== GEO08987p1 (Dmel\CG5323) in Drosophila melanogaster ==

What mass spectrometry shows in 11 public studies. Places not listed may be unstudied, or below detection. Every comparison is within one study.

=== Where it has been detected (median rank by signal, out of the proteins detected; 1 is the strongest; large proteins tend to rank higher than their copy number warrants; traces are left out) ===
* flight muscle — rank 700 of 2200 (1 study)
* embryo — rank 930 of 1600 (1 study)
* testis — rank 2000 of 5700 (1 study)
* larva — rank 2100 of 5100 (2 studies, 2000 to 2200)
* prepupa — rank 2600 of 6900 (1 study)
* head — rank 2500 of 5300 (3 studies, 2100 to 3500)

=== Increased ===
* POLγ exonuclease-deficient mtDNA mutator vs tamas wild-type control, in fat body of third instar Drosophila melanogaster larvae: 1.8-fold (n=4)
* Fl(2)d knockdown vs lacZ control knockdown, in Drosophila S2R+ cells: 2-fold (n=4)
* Virilizer knockdown vs lacZ control knockdown, in Drosophila S2R+ cells: 1.8-fold (n=4)

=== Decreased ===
* P. entomophila infection (16 h) vs uninfected, in dissected guts of adult male Drosophila melanogaster: 1.5-fold (n=5)
* P. entomophila infection (16 h) vs uninfected, in dissected guts of adult female Drosophila melanogaster: 1.6-fold (n=5)
* salm knockdown vs wild type, in indirect flight muscles of adult Drosophila melanogaster: 2-fold (n=2)

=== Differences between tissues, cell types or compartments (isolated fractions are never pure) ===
* jump muscle vs flight muscle, in Drosophila melanogaster: 3.1-fold lower (n=2)